Phosphatidylcholine and phosphatidylethanolamine species in Saccharomyces cerevisiae lacking YPR114w compared with wild type

YPR114w is a poorly characterised yeast gene encoding a TRAM–LAG1–CLN8 (TLC) domain protein. The study proposes that proteins of this family are acyltransferases that remodel the fatty acyl chains of membrane phospholipids. Deletion and wild-type strains were grown in synthetic glucose medium to exponential phase, and molecular species of PC and PE were quantified by LC-MS.

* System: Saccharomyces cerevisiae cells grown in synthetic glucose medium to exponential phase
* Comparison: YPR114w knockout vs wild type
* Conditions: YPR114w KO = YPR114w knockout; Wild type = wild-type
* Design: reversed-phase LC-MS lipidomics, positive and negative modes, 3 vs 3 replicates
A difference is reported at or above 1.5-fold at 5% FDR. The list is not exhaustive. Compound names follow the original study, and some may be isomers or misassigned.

Of 15 compounds compared, 2 were higher and none lower in “YPR114w KO” than in “Wild type”.

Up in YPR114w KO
* PC 30:1 | 1.8×, q=0.01
* PC 36:2 | 1.8×, q=0.0005

Two PC species, PC 30:1 and PC 36:2, pass the test, and both rise. One has a shorter and one a longer total acyl chain than the dominant 32- and 34-carbon species. This is consistent with altered acyl-chain remodelling of PC. Values are percentages of the summed PC and PE species, so the rises are in share, not necessarily in amount.